## PA2735 – site-specific DNA-methyltransferase (adenine-specific) in Pseudomonas aeruginosa

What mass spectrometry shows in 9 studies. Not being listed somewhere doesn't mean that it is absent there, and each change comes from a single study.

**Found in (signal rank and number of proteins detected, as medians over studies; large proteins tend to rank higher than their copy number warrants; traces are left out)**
- cultured cells (Pseudomonas aeruginosa with Pseudomonas phage phiKZ) | rank 260 of 3000 (2 studies, 180 to 330)
- cultured cells | rank 500 of 2600 (7 studies, 170 to 840)
- intracellular in epithelial cells (Pseudomonas aeruginosa with Homo sapiens) | rank 960 of 4200 (1 study)

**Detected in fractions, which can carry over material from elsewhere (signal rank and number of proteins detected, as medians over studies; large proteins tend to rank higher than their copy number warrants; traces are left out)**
- cultured cells, soluble fraction | rank 500 of 2200 (1 study)